TPS1 Alpha,alpha-trehalose-phosphate synthase [UDP-forming] 56 kDa subunit in Saccharomyces cerevisiae [Q00764]

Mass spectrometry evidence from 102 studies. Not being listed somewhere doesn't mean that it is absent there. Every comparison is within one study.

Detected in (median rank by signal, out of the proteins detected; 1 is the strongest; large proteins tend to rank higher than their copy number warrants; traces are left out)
  colonies | rank 200 of 2500 (1 study)
  meiotic cells | rank 290 of 2600 (1 study)
  cultured cells | rank 390 of 2800 (92 studies, middle half 270 to 550)
  yeast bread (Triticum aestivum with Saccharomyces cerevisiae) | rank 590 of 1400 (1 study)

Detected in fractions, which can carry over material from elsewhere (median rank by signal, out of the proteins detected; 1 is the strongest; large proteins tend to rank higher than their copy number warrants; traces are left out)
  cultured cells, soluble fraction | rank 240 of 2700 (3 studies, 230 to 370)
  cultured cells, insoluble fraction | rank 680 of 3000 (2 studies, 680 to 690)
  cultured cells, 78,000 g pellet | rank 720 of 2800 (1 study)
  cultured cells, cytosol | rank 690 of 2600 (1 study)
  cultured cells, mitochondria | rank 790 of 3000 (1 study)
  cultured cells, crude membranes | rank 880 of 3500 (1 study)

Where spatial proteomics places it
  cytosol | yeast cells

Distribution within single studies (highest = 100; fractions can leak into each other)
  fractions of cultured cells: whole 100, crude membranes 69, ER membranes, Rtn1 immunoisolation 13, carbonate-washed membranes 10
  fractions of cultured cells: 100 kDa filter retentate 100, 30 kDa filter retentate 17
  fractions of cultured cells: cytosol 100, 78,000 g pellet 68, 24,000 g pellet 43, 1,000 g pellet 40, down to 3,000 g pellet 26

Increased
  tunicamycin (4 h) vs untreated [wild-type Saccharomyces cerevisiae cells grown in SCD medium]: 4.2× (n=4)
  rpn4 deletion vs wild type, both untreated [wild-type Saccharomyces cerevisiae cells grown in SCD medium]: 1.9× (n=4)
  tunicamycin (4 h) vs untreated, in rpn4 deletion cells [wild-type Saccharomyces cerevisiae cells grown in SCD medium]: 2.3× (n=4)
  37 °C for 30 min vs 25 °C [Saccharomyces cerevisiae cultures (total lysate)]: 2.6× (n=3)
  42 °C for 30 min vs 25 °C [Saccharomyces cerevisiae cultures (total lysate)]: 2.6× (n=3)
  37 °C for 30 min vs 25 °C [soluble fraction of Saccharomyces cerevisiae cultures]: 2.9× (n=6)
  42 °C for 30 min vs 25 °C [soluble fraction of Saccharomyces cerevisiae cultures]: 2.3× (n=6); this study has 2 more such comparisons
  nitrogen limitation (C/N 50) vs carbon limitation [Saccharomyces cerevisiae chemostat cultures at dilution rate 0.2 per hour]: 1.3× (n=2)
  heat stress 37 °C for 30 min vs 25 °C, both with bortezomib [Saccharomyces cerevisiae cells in culture, treated with bortezomib]: 3.2× (n=3)
  heat stress 42 °C for 30 min vs 25 °C, both with bortezomib [Saccharomyces cerevisiae cells in culture, treated with bortezomib]: 2× (n=3)
  ups1Δ vs wild type [Saccharomyces cerevisiae cells grown in synthetic complete glucose medium]: 1.5× (n=4)
  42 °C for 60 min vs 25 °C, wild type [Saccharomyces cerevisiae cells]: 3.3× (n=3)
  37 °C for 60 min vs 25 °C, wild type [Saccharomyces cerevisiae cells]: 2.7× (n=3)
  37 °C for 60 min vs 25 °C, Hsf1-depleted Msn2/4-deleted cells [Saccharomyces cerevisiae cells]: 1.9× (n=3)
  42 °C for 30 min vs 25 °C, control strain [Saccharomyces cerevisiae anchor-away strain cells]: 2.7× (n=3)
  41°C for 4 h vs 25°C, in wild-type [Saccharomyces cerevisiae BY4741 cells grown in YPD]: 3.3× (n=3)
  heat stress (39 C) vs unstressed [formaldehyde cross-linked total lysate (low-speed clarified) of Saccharomyces cerevisiae cells expressing Myc-tagged Tpk3]: 2.7× (n=3)
  heat stress (39 C) vs unstressed, supernatant fraction [high-speed sedimentation fractions of cross-linked lysate of Saccharomyces cerevisiae cells expressing Myc-tagged Tpk3]: 2.6× (n=3)
  2 h glycerol at 37°C vs glucose, wild type [Saccharomyces cerevisiae BY4741 cells]: 2.9× (n=4)
  8 mM DTT (2 h) vs untreated [whole-cell homogenate of Saccharomyces cerevisiae (strain SSY122) cells grown in SCD medium]: 3.1× (n=3)
  2 ug/ml tunicamycin (3 h) vs untreated [whole-cell homogenate of Saccharomyces cerevisiae (strain SSY122) cells grown in SCD medium]: 2.6× (n=3)
  ethanol vs glucose as carbon source, wild type [Saccharomyces cerevisiae cells]: 2.8× (n=4)
  prior heat shock vs no heat shock, 1 h glucose starvation with antimycin A [haploid Saccharomyces cerevisiae cells grown in SCD medium]: 1.9× (n=4)
  prior heat shock vs no heat shock, 20 h glucose starvation with antimycin A [haploid Saccharomyces cerevisiae cells grown in SCD medium]: 2.2× (n=4)
  37 °C vs 23 °C in wild type [mitochondria isolated from Saccharomyces cerevisiae YPH499 cells]: 2.5× (n=4)

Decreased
  whi2 deletion vs wild type [Saccharomyces cerevisiae P1 strain colonies grown 4 days on GMA medium]: 1.6× (n=3)
  psr1 psr2 double deletion vs wild type [Saccharomyces cerevisiae P1 strain colonies grown 4 days on GMA medium]: 1.8× (n=3)
  tryptophan-lacking vs tryptophan-containing medium, both in hydroxyurea [ymr1∆ inp53∆ mutant Saccharomyces cerevisiae cells]: 1.7× (n=3)
  Hsf1 depletion with Msn2/Msn4 deletion vs wild type, at 25 °C [Saccharomyces cerevisiae cells]: 2.7× (n=3)
  Hsf1 depletion with Msn2/Msn4 deletion vs wild type, at 37 °C for 60 min [Saccharomyces cerevisiae cells]: 2.9× (n=3)
  Hsf1 depletion with Msn2/Msn4 deletion vs wild type, at 42 °C for 60 min [Saccharomyces cerevisiae cells]: 6.5× (n=3)
  Hsf1 depletion with Msn2/Msn4 deletion vs control strain, at 25 °C [Saccharomyces cerevisiae anchor-away strain cells]: 3.1× (n=3); this study has 2 more such comparisons
  2 h recovery vs YPE growth, wild type [Saccharomyces cerevisiae cells]: 1.8× (n=3)
  tif51A-3 eIF5A mutant vs wild-type, both at 25°C [Saccharomyces cerevisiae BY4741 cells grown in YPD]: 1.6× (n=3)
  pho81 deletion vs wild type, both under phosphate starvation [Saccharomyces cerevisiae W303-derived yeast cells]: 1.5× (n=3)

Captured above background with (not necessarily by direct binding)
  His-Hsc82 pull-down vs untagged strain pull-down [cobalt-affinity pull-downs from UV-irradiated Saccharomyces cerevisiae W303 cells]: 2.3× (n=3)
  His-Hsp90-Bpa pull-down vs untagged strain pull-down [cobalt-affinity pull-downs from UV-irradiated Saccharomyces cerevisiae W303 cells]: 2.8× (n=3)
  YFP-1POK wild-type pull-down vs YFP alone [anti-YFP pull-downs from yeast cells expressing YFP-tagged 1POK vs anti-YFP pull-downs from yeast cells expressing YFP alone]: quantified only in 1POK wild-type (n=2)

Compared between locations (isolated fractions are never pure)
  Elo3-isolated ER membranes vs whole cell lysate [Saccharomyces cerevisiae cells expressing Elo3 bait grown in SCD complete medium]: 4× lower (n=3)
  Rtn1-isolated ER membranes vs whole cell lysate [Saccharomyces cerevisiae cells expressing Rtn1 bait grown in SCD complete medium]: 3.7× lower (n=3)

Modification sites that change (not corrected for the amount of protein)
  S226 phosphorylation (Q00764): 8 days of starvation vs exponential growth, both untreated [Saccharomyces cerevisiae cells grown in SD medium]: quantified only in day 8 untreated (n=3)